== cysZ – Sulfate transporter CysZ in Pseudomonas aeruginosa [Q9I595] ==

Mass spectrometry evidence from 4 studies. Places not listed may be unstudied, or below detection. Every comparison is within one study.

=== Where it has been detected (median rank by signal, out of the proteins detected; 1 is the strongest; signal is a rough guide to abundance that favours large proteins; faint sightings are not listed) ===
- cultured cells  #1800 of 2800 (3 studies, 940 to 2600)

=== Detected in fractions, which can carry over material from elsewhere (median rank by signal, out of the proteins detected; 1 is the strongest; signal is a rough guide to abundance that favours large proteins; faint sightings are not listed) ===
- cultured cells, membranes  #1100 of 3600 (1 study)

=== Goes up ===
- carbenicillin (4 h) vs untreated 4 h control — Pseudomonas aeruginosa clinical isolate LESB58 grown in cation-adjusted Mueller-Hinton broth — 1.7-fold (n=4)